MDN1 – Midasin, Sus scrofa

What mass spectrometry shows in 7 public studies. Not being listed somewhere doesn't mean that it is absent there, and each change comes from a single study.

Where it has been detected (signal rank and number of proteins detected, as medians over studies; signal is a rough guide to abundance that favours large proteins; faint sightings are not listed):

- granulosa cells  #840 of 3700 (2 studies, 210 to 1500)
- pancreatic ductal organoids  #1500 of 8300 (1 study)
- anterior pituitary cells  #2100 of 6400 (1 study)
- pancreas  #3200 of 6500 (2 studies, 2900 to 3600)
- cerebral cortex  #2900 of 4600 (1 study)